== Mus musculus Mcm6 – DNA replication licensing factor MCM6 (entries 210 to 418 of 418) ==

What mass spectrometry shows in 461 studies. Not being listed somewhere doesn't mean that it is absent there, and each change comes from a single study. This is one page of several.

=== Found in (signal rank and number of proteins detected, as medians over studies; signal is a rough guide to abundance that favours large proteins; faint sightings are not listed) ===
blood myeloid cells [rank 2300 of 6000 (1 study)]
stomach [rank 2700 of 7700 (3 studies, 1800 to 3700)]
heart [rank 2200 of 4900 (5 studies, 1900 to 3000)]
Paneth cells (Mus musculus with Salmonella enterica) [rank 2200 of 4600 (1 study)]
calvarial osteoblasts [rank 2200 of 4800 (1 study)]
cecum [rank 2200 of 4200 (1 study)]
liver [rank 2800 of 6500 (21 studies, middle half 1800 to 3900)]
mast cells [rank 2900 of 6600 (1 study)]
podocytes [rank 3000 of 7400 (1 study)]
splenic red pulp macrophages [rank 2800 of 6400 (1 study)]
brain [rank 3400 of 8100 (4 studies, 470 to 6100)]
peritoneal exudate cells [rank 2600 of 4700 (1 study)]
gonadal white adipocytes [rank 3300 of 7600 (1 study)]
glomerular endothelial cells [rank 2500 of 4000 (1 study)]
microglia [rank 3200 of 6300 (5 studies, 700 to 5500)]
skeletal muscle [rank 3500 of 7500 (2 studies, 3000 to 4000)]
reprogrammed hepatocytes [rank 2600 of 3800 (1 study)]
lung [rank 3400 of 6300 (13 studies, middle half 1800 to 4200)]
pancreas [rank 3100 of 5300 (2 studies, 1300 to 4900)]
pancreatic islets [rank 4000 of 8500 (2 studies, 3300 to 4800)]
hippocampal neurons [rank 3900 of 8000 (1 study)]
glomeruli [rank 4600 of 9700 (1 study)]
peritoneal macrophages [rank 3800 of 6800 (1 study)]
liver-recruited macrophages [rank 3200 of 4600 (1 study)]
lung fibroblasts [rank 4000 of 7100 (1 study)]
primary neurons [rank 4800 of 9200 (1 study)]
visceral adipose tissue [rank 4900 of 8700 (1 study)]
kidney glomerulus [rank 5000 of 8800 (1 study)]
brown adipose tissue [rank 4900 of 7900 (1 study)]
subcutaneous adipose tissue [rank 5500 of 8700 (1 study)]
forebrain [rank 5100 of 7600 (1 study)]
thoracic aorta [rank 5400 of 7900 (1 study)]

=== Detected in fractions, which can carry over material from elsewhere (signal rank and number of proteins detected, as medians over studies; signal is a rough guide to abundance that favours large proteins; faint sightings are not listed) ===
early differentiated embryonic stem cells, chromatin [rank 62 of 4200 (1 study)]
epiblast stem cells, chromatin [rank 79 of 4000 (1 study)]
SCLC cells, extracellular vesicles [rank 96 of 2300 (1 study)]
embryonic stem cells, chromatin [rank 150 of 3500 (5 studies, 48 to 550)]
embryonic stem cells, cytosol [rank 210 of 3300 (1 study)]
embryonic stem cells, nuclear extract [rank 220 of 3200 (2 studies, 170 to 280)]
bone marrow, cytoplasm [rank 340 of 7300 (1 study)]
GT1-7 cells, light organelle pellet [rank 250 of 3500 (1 study)]
pancreas, soluble fraction [rank 310 of 4000 (1 study)]
embryonic stem cells, nucleus [rank 330 of 4200 (3 studies, 220 to 400)]
neocortex, 80S ribosomes [rank 240 of 2200 (1 study)]
embryonic fibroblasts, chromatin gradient fraction 4 [rank 230 of 1900 (1 study)]
GT1-7 cells, mitochondria [rank 320 of 3400 (1 study)]
small intestinal epithelial cells, cytosol [rank 390 of 4900 (1 study)]
pluripotent stem cells, chromatin [rank 480 of 5600 (1 study)]
mesothelial cells, cytosol [rank 450 of 4200 (1 study)]
MH-S cells, extracellular vesicles [rank 470 of 4300 (1 study)]
stem cells, chromatin [rank 490 of 4300 (1 study)]
bone marrow, membranes [rank 730 of 8500 (1 study)]
cytotoxic T cells, culture medium [rank 260 of 1000 (1 study)]
MIN6 cells, extracellular vesicles [rank 260 of 1100 (1 study)]
C2C12 cells, cytoplasm [rank 720 of 6900 (1 study)]
hepatic stellate cells, cytosol [rank 520 of 3100 (1 study)]
bone marrow neutrophils, neutrophil extracellular traps [rank 640 of 4600 (1 study)]
mesothelial cells, membranes [rank 840 of 6000 (1 study)]
pancreatic cancer cells, culture medium [rank 590 of 2800 (1 study)]
T-cell blasts, exosomes [rank 630 of 3100 (1 study)]
induced regulatory T cells, cell surface [rank 550 of 2400 (1 study)]
embryonic fibroblasts, membranes [rank 770 of 3700 (1 study)]
brain endothelial cells, culture medium [rank 570 of 2000 (1 study)]
neocortex, polysomes [rank 580 of 2000 (1 study)]
bone marrow neutrophils, neutrophil extracellular traps (Mus musculus with SFTS virus) [rank 860 of 4200 (1 study)]
cancer-associated fibroblasts, culture medium [rank 780 of 3400 (1 study)]
brain endothelial cells, extracellular vesicles [rank 1000 of 4900 (1 study)]
embryonic stem cells, mitotic chromosomes [rank 830 of 3100 (1 study)]
iKras PDAC cells, OOPS organic phase [rank 830 of 2800 (1 study)]
T-cell blasts, T-cell immunological synaptosomes [rank 900 of 3300 (1 study)]
C2C12 cells, nucleus [rank 1200 of 5800 (1 study)]

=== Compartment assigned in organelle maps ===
cytoplasm (UniProt gives nucleus and chromosome) [liver]

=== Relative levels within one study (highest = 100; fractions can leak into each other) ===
blastocyst 100, morula 24, 1-cell embryo 13, 8-cell embryo 11, down to germinal vesicle oocytes 6
thymus 100, spleen 14, lung 2
blastocyst 100, morula 57, 8-cell embryo 51, 4-cell embryo 44, down to late 2-cell embryo 41
BV-2 cells 100, microglia 8, cultured microglia 5
bone marrow 100, spleen 83, small intestine 34, large intestine 30, down to liver 7
paw skin 100
fractions of neural stem cells: cytosol 100, whole 57, nucleus 39
fractions of 4T1 cells: small extracellular vesicles 100, large extracellular vesicles 63, blebbisomes 44, 2800 g pellet 35

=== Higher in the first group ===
primary B cells from mouse lymph nodes, activated in culture | LPS + IL-4 stimulation vs naive | 6.2× (n=3)
primary B cells from mouse lymph nodes | activated vs naive | 4× (n=3)
CD19+ B cells sorted from lymph nodes of adult C57BL/6 mice | LPS and IL-4 (24 h) vs naive | 4× (n=3)
B cells purified from lymph nodes of adult C57BL/6 mice | anti-CD40 (40 h) vs naive | 3.3× (n=3)
B cells purified from lymph nodes of adult C57BL/6 mice | anti-CD40 + IL-4 (40 h) vs naive | 7.2× (n=3)
B cells purified from lymph nodes of adult C57BL/6 mice | anti-IgM (40 h) vs naive | 9× (n=3)
B cells purified from lymph nodes of adult C57BL/6 mice | anti-IgM + anti-CD40 (40 h) vs naive | 8.3× (n=3); this study has 2 more such comparisons
blastocysts from C57BL/6J female x PWK/PhJ male mice, cultured in vitro from 8-cell embryos vs full-grown oocytes of C57BL/6J female mice | blastocyst vs full-grown oocyte | 5.2× (n=2)
C2C12 mouse myotubes | sorafenib vs DMSO | 1.9× (n=3)
naive CD4 T cells sorted from lymph nodes of mice | 24 h anti-CD3/CD28 activation vs resting, wild type | 2.3× (n=3)
CD8+ T cells from wild-type mice | CD3/CD28 stimulation for 48 h vs not stimulated, Foxk1 knockout | 2.8× (n=4)
isolated colonic epithelial cells of mice | Citrobacter rodentium infection (14 days) vs uninfected, in epithelial Dhps-deleted mice | 2.8× (n=3)
EpCAM+ colonic epithelial cells sorted from distal colon of C57BL/6 mice | wild-type C. rodentium-attached cells (6 dpi) vs uninfected | 1.6× (n=3)
EpCAM+ colonic epithelial cells sorted from distal colon of C57BL/6 mice | CRM12 C. rodentium-attached cells (6 dpi) vs uninfected | 1.6× (n=3)
intestinal epithelial cells isolated from the colon of mice | wild-type Citrobacter rodentium infection vs uninfected | 1.3× (n=2)
kidney of mice with hepatocyte-specific Uox deletion and control mice | liver-specific Uox knockout vs control | 2.4× (n=6)
isolated glomeruli of mice | anti-THSD7A IgG vs control IgG, in wild-type mice | 3.4× (n=7)
liver of mice | CDAHFD vs regular chow | 3.1× (n=6)
liver of mice | 2% cholesterol vs none, both Coasy ASO on CDAHFD | 1.9× (n=6)
liver of male C57BL/6 mice | CCl4 vs olive oil control | 4.6× (n=3)
livers of adult female mice after 24 h fasting | hepatocyte Tsc1 knockout with RagA GTP vs wild type | 1.7× (n=4)
cytoplasmic fraction of livers from 3-month-old C57BL/6 mice | hepatocyte-specific Atg7 knockout vs control | 7.4×
cytoplasmic fraction of livers from 3-month-old C57BL/6 mice | hepatocyte Atg7 knockout with p62 S351A vs control | 4.6×
cytoplasmic fraction of livers from 3-month-old C57BL/6 mice | hepatocyte Atg7 knockout with p62 T352A vs control | 2.9×
liver of mice | partial hepatectomy vs control | quantified only in partial hepatectomy (n=7)
liver of mice | high-fat diet vs normal chow diet | 3× (n=8)
lung of adult C57BL/6J mice | bleomycin (21 days) vs PBS, in wild type | 1.3× (n=3)
acutely isolated (CD11b MACS) microglia from mice | Cln3Δex7/8 homozygous vs control, at 12 months of age | 2.5× (n=4)
naive CD4+ T cells purified from spleens of mice | 24 h activation with anti-CD3/CD28 vs resting, young mice | 4× (n=3)
pancreas of mice | cerulein-induced acute pancreatitis vs sham | 1.6× (n=6)
cultured NG2-positive pericytes from mouse skin | siRNA knockdown vs negative control siRNA | 1.7× (n=3)
sorted blood reticulocytes of mice | Ube2h conditional knockout (Vav1-Cre) vs wild type | 1.5× (n=3)
sorted blood reticulocytes of mice | Maea conditional knockout (Vav1-Cre) vs wild type | 1.5× (n=2)
right ventricle of mice | Pkp2 conditional knockout vs control | 1.5× (n=5)
right ventricle of adult mice | chronic hypoxia added to high-fat diet and L-NAME vs high-fat diet and L-NAME alone | quantified only in RV RV-HFpEF (n=5)
sorted male germ cells from mouse testis | round spermatids vs late diplotene spermatocytes | 1.8× (n=3)
sciatic nerve of 4-week-old female mice | spared nerve injury vs sham surgery, 14 days after | 2.9× (n=5)
sciatic nerve of 4-week-old male mice | spared nerve injury vs sham surgery, 14 days after | 3.1× (n=6)
flow-sorted splenic CD4+ T cells from Plasmodium chabaudi-infected mice at day 6 of infection | activated (CD11a-positive) vs control (CD11a-negative) CD4+ T cells, in wild-type mice | 3× (n=3)
flow-sorted splenic CD4+ T cells from Plasmodium chabaudi-infected mice at day 6 of infection | activated (CD11a-positive) vs control (CD11a-negative) CD4+ T cells, in P2rx7 knockout mice | 3× (n=3)

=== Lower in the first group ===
secreted proteins in concentrated culture supernatant of mouse 9091 pancreatic cancer cells | trametinib plus nintedanib (3 days) vs untreated | 1.7× (n=3)
secreted proteins in concentrated culture supernatant of mouse 9091 pancreatic cancer cells | trametinib plus nintedanib (7 days) vs untreated | 12× (n=3)
primary B cells from mouse lymph nodes | MYCi361 vs untreated, both activated | 2.9× (n=3)
brain of C57BL/6J mice | 4 weeks vs 1 week of age | 2.3× (n=9)
primary CD4+ T cells from mice transduced with an empty vector | CD3/CD28 activation for 48 h vs non-stimulated, empty vector | 1.6× (n=4)
cultured dorsal root ganglion explants of adult wild-type mice | oxaliplatin (50 uM, 48 h) vs vehicle | quantified only in Vehicle (n=4)
conditioned medium (secretome) of cultured wild-type mouse hepatocytes | TGFB1 vs untreated, in wild-type hepatocytes | 1.8× (n=4)
neutrophils differentiated from mouse Hoxb8 cells for 4 days vs mouse Hoxb8 cell-derived progenitors, before differentiation | day 4 neutrophils vs day 0 progenitors, control cells | 1.7× (n=3)
mini-gut organoids grown from mouse Lgr5+ intestinal stem cells in Matrigel | differentiated enterocyte-like state (Wnt inhibition with IWP-2) vs crypt-like state (Wnt stimulation with CHIR99021) | 2.6× (n=3)
mini-gut organoids grown in Matrigel from mouse Lgr5+ intestinal stem cells | differentiated (Wnt inhibition, IWP-2) vs crypt-like (Wnt stimulation, CHIR99021) | 2.6× (n=3)
kidney of C57BL/6J mice | 4 weeks vs 1 week of age | 8.7× (n=10)
whole lenses of postnatal day 1 C57BL/6J mice vs whole lenses of embryonic day 15.5 C57BL/6J mice | postnatal day 1 vs embryonic day 15.5, wild type | 1.6× (n=3)
liver of male C57BL/6 mice | NPLC0393 vs no NPLC0393, both with CCl4 | 2.8× (n=3)
liver of C57BL/6J mice | 4 weeks vs 1 week of age | 4× (n=10)
liver of mice | treadmill exercise training vs sedentary, both on a high-fat diet | 2.7× (n=8)
quiescent primary lung fibroblasts from mice, grown to confluence in culture | 450 mOsm/l medium vs 350 mOsm/l control, both at 37 °C | 1.6× (n=2)
mouse macrophages in culture | Neisseria OMVs (50 µg/mL, 24 h) vs PBS | 1.8× (n=3)
macrophages differentiated in culture from mouse Hoxb8 progenitors with M-CSF | LPS (100 ng/ml, 24 h) vs untrained | 1.7× (n=4)
macrophages differentiated in culture from mouse Hoxb8 progenitors with M-CSF | poly(I:C) (10 µg/ml, 24 h) vs untrained | 1.8× (n=4)
cultured primary mouse mast cells | IL-4 vs untreated | 1.9× (n=4)
cultured primary mouse mast cells | IgE and IL-4 vs untreated | 2× (n=4)
oocyte-like cells (mini-oocytes) induced in culture from mouse embryonic stem cells vs fully grown oocytes collected from ovaries of mice | 8F mini-oocytes (day 21) vs in vivo fully grown oocytes | 1.7× (n=3)
neocortex lysate of CD-1 mice | E15.5 vs E14 | 2.2× (n=3)
neocortex lysate of CD-1 mice | P0 vs E17 | 2.7× (n=3)
polysome fraction from neocortex of CD-1 mice | E17 vs E15.5 | 2× (n=3)
mouse NIH-3T3 fibroblasts | valinomycin vs vehicle | 2.9× (n=3)
oocytes isolated from mouse ovaries | postnatal day 5 vs day 2 | 1.6× (n=6)
serum-free conditioned medium of mouse RAW264.7 macrophage cells | DMXAA (4 h) vs DMSO | 3.5× (n=3)
sorted male germ cells from mouse testis | zygotene vs leptotene spermatocytes | 1.6× (n=3)
spleen of C57BL/6J mice | 4 weeks vs 1 week of age | 2.2× (n=10)
spleen of C57BL/6J mice | 8 weeks vs 4 weeks of age | 2× (n=10)
subcutaneous white adipose tissue of male C57BL/6J mice | cold (5 °C) vs thermoneutral (30 °C), 3 weeks | 2.3× (n=5)
in vitro polarised CD4+ T cells from spleen and lymph nodes of mice | pathogenic Th2 (TSLP + anti-GITR) vs classical Th2 polarisation, in HDAC1 knockout cells | 1.3× (n=4)

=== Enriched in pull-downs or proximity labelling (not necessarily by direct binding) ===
APEX2 proximity-labelling streptavidin pull-downs from mouse C2C12 myoblasts | Twinkle-APEX2 vs empty vector | quantified only in Twinkle-APEX2 (n=3)
anti-GR ChIP pull-downs from mouse embryonic fibroblasts | anti-GR pull-down vs IgG pull-down, in wild-type cells | 20× (n=3)
streptavidin pull-downs of EdU-labelled DNA-bound proteins from murine polyomavirus-infected C57 mouse embryonic fibroblasts | EdU pulse vs DMSO control, harvested immediately | 7× (n=5)
streptavidin pull-downs of EdU-labelled DNA-bound proteins from murine polyomavirus-infected C57 mouse embryonic fibroblasts | EdU pulse-chase (2 h) vs DMSO control with 2 h chase | 7.1× (n=5)
anti-FLAG pull-downs from crosslinked chromatin of mouse embryonic stem cells | wild-type Morc3-3xFLAG rescue pull-down vs untagged control pull-down | 19× (n=3)
control-antibody and anti-ESRRB chromatin immunoprecipitates from crosslinked mouse E14 embryonic stem cells | anti-ESRRB IP vs control antibody IP, asynchronous cells | 4.7× (n=3)
anti-KLF5 and control IgG immunoprecipitations from mouse E14 embryonic stem cells | KLF5 antibody pull-down vs IgG control | quantified only in ESC KLF5 (n=3)
acyl-biotin exchange pull-downs from immortalized mouse bone marrow-derived macrophages | hydroxylamine-treated vs no-hydroxylamine control, untreated cells | 3.2× (n=3)
RIME antibody pull-downs from mouse Neuro-2a cells | anti-ARGLU1 pull-down vs IgG, both dexamethasone-treated | 5× (n=2)
streptavidin pull-downs of biotinylated proteins from S-phase synchronized mouse NIH3T3 cells | MCM2-TurboID pull-down vs control | 330× (n=2)
anti-CHD1 pull-downs of crosslinked chromatin from mouse prostate adenocarcinoma epithelial cells vs anti-IgG pull-downs of crosslinked chromatin from mouse prostate adenocarcinoma epithelial cells | CHD1 antibody pull-down vs IgG control pull-down | 5.2× (n=2)

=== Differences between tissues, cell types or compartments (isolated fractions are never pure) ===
Mus musculus | secretory progenitors and deep crypt secretory cells vs stem cells | 2.4× lower (n=3)
Mus musculus | GFP-positive interneurons vs GFP-negative cells, both from sham mice | 3.3× higher (n=6)
Mus musculus | GFP-positive interneurons vs GFP-negative cells, both sham | 2× higher (n=6)
Mus musculus nuclear extract | kidney vs liver, ZT4 | 2.6× lower (n=3)
Mus musculus nuclear extract | kidney vs liver, ZT7 | 1.7× lower (n=3)
Mus musculus | Lgr5-high cells vs Lgr5-low cells | 1.6× higher (n=12)
Mus musculus | lung vs kidney | quantified only in lung (n=3)
Mus musculus | mesangial cells vs endothelial cells | quantified only in endothelial (n=5)
mouse neural stem cells | nucleus vs cytosol | 2.6× lower (n=4)
Mus musculus | sorted mast cells vs total peritoneal exudate cells | 1.6× higher (n=6)
Mus musculus | pDC vs cDC1 | 3.1× lower (n=4)
Mus musculus | pDC vs cDC2 | 2.6× lower (n=4)
Mus musculus | podocytes vs endothelial cells | quantified only in endothelial (n=5)
Mus musculus T-cell blasts | TIS vs parental cell lysate | 7.7× lower (n=3)
Mus musculus T-cell blasts | exosomes vs parental cell lysate | 2.9× lower (n=3)
Mus musculus T-cell blasts | TIS vs parental cell lysate | 1.7× lower (n=3)
Mus musculus T-cell blasts | exosomes vs parental cell lysate | 5.7× lower (n=3)
Mus musculus | thymus vs spleen | 6.1× higher (n=3)

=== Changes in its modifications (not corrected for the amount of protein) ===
S13 phosphorylation (P97311): mouse Ba/F3 pro-B cells expressing JAK2 | JAK2 V617F vs wild-type JAK2, both untreated | 1.8× lower (n=4)
S13 phosphorylation (P97311): mouse Ba/F3 pro-B cells expressing JAK2 | EPO vs untreated, wild-type JAK2 | 1.9× lower (n=4)
S13 phosphorylation (P97311): mouse Ba/F3 pro-B cells expressing JAK2 V617F | Ybx1 shRNA knockdown vs non-targeting shRNA | 2× lower (n=4)
S13 phosphorylation (P97311): mouse embryonic stem cells grown in SILAC medium | cisplatin (5 µM, 4 h) vs untreated | 5× higher (n=6)
S13 phosphorylation (P97311): mouse embryonic stem cells grown in SILAC medium | etoposide (0.5 µM, 4 h) vs untreated | 8.8× higher (n=2)
S13 phosphorylation (UID38061): mouse IB10 embryonic stem cells | 1 Gy X-rays vs unirradiated, 5 min after irradiation | 8.8× lower (n=6)
S13 phosphorylation (UID38061): Xrcc5 (Ku80) knockout mouse IB10 embryonic stem cells | 1 Gy X-rays vs unirradiated, 0.5 h after irradiation, in Xrcc5 (Ku80) knockout cells | 2.3× higher (n=4)
S13 phosphorylation (P97311): BRCA1-deficient KB1P mammary tumours of mice | 15 Gy irradiation vs no irradiation, PARPi-naive tumours | 8.7× higher (n=12)
S13 phosphorylation (P97311): mouse NIH3T3 cell clones stably expressing human Erk1 | day 3 vs day 1 after plating, Erk1 R84H | 2.1× lower (n=3)
S699 phosphorylation (P97311): mouse Ba/F3 pro-B cells expressing JAK2 | JAK2 V617F vs wild-type JAK2, both untreated | 5.1× higher (n=4)
S699 phosphorylation (P97311): mouse Ba/F3 pro-B cells expressing JAK2 | EPO vs untreated, wild-type JAK2 | 4.8× higher (n=4)
S699 phosphorylation (P97311): BRCA1-deficient KB1P mammary tumours of mice | 15 Gy irradiation vs no irradiation, PARPi-naive tumours | 4.8× higher (n=12)
S700 phosphorylation (P97311): BRCA1-deficient KB1P mammary tumours of mice | 15 Gy irradiation vs no irradiation, PARPi-naive tumours | 18× higher (n=12)
S700 phosphorylation (P97311): BRCA1-deficient KB1P mammary tumours of mice | 15 Gy irradiation vs no irradiation, PARPi-resistant tumours | 11× higher (n=12)
S704 phosphorylation (P97311): mouse Ba/F3 pro-B cells expressing JAK2 V617F | Ybx1 shRNA knockdown vs non-targeting shRNA | 3× lower (n=4)
S704 phosphorylation (P97311): mouse embryonic stem cells grown in SILAC medium | etoposide (0.5 µM, 4 h) vs untreated | 7.9× higher (n=2)
S704 phosphorylation (UID38054): mouse IB10 embryonic stem cells | 1 Gy X-rays vs unirradiated, 0.5 h after irradiation | 3.1× higher (n=6)
S704 phosphorylation (UID38054): Xrcc5 (Ku80) knockout mouse IB10 embryonic stem cells | 1 Gy X-rays vs unirradiated, 0.5 h after irradiation, in Xrcc5 (Ku80) knockout cells | 3.5× higher (n=4)
S704 phosphorylation (UID38054): Xrcc5 (Ku80) knockout mouse IB10 embryonic stem cells | 1 Gy X-rays vs unirradiated, 4 h after irradiation, in Xrcc5 (Ku80) knockout cells | 2.6× higher (n=4)
S704 phosphorylation (P97311): BRCA1-deficient KB1P mammary tumours of mice | 15 Gy irradiation vs no irradiation, PARPi-naive tumours | 8.3× higher (n=12)
S704 phosphorylation (P97311): BRCA1-deficient KB1P mammary tumours of mice | 15 Gy irradiation vs no irradiation, PARPi-resistant tumours | 7.4× higher (n=12)
S758 phosphorylation (P97311): mouse Ba/F3 pro-B cells expressing JAK2 | JAK2 V617F vs wild-type JAK2, both untreated | quantified only in V617F untreated (n=4)
S762 phosphorylation (P97311): mouse embryonic stem cells (E14TG2a) differentiated towards epiblast-like cells | 72 h of epiblast-like cell induction vs untreated | 3.5× higher (n=4)
S762 phosphorylation (P97311): mouse embryonic stem cells grown in SILAC medium | etoposide (0.5 µM, 4 h) vs untreated | 11× higher (n=2)
S762 phosphorylation (UID38051): Xrcc5 (Ku80) knockout mouse IB10 embryonic stem cells | 1 Gy X-rays vs unirradiated, 4 h after irradiation, in Xrcc5 (Ku80) knockout cells | 2.9× higher (n=4)
S762 phosphorylation (P97311): BRCA1-deficient KB1P mammary tumours of mice | 15 Gy irradiation vs no irradiation, PARPi-naive tumours | 8.1× higher (n=12)
T707 phosphorylation (P97311): BRCA1-deficient KB1P mammary tumours of mice | 15 Gy irradiation vs no irradiation, PARPi-naive tumours | 11× higher (n=12)
T707 phosphorylation (P97311): BRCA1-deficient KB1P mammary tumours of mice | 15 Gy irradiation vs no irradiation, PARPi-resistant tumours | 6.9× higher (n=12)